## SLC25A13 (Solute carrier family 25 member 13), Felis catus

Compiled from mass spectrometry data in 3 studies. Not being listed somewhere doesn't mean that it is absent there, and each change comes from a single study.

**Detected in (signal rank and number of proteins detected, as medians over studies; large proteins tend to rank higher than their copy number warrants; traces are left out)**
skeletal muscle | #100 of 2100 (1 study)
renal cortex | #170 of 2600 (1 study)
renal medulla | #170 of 2400 (1 study)
oocytes | #1100 of 3200 (1 study)
connective tissue | #1100 of 1800 (1 study)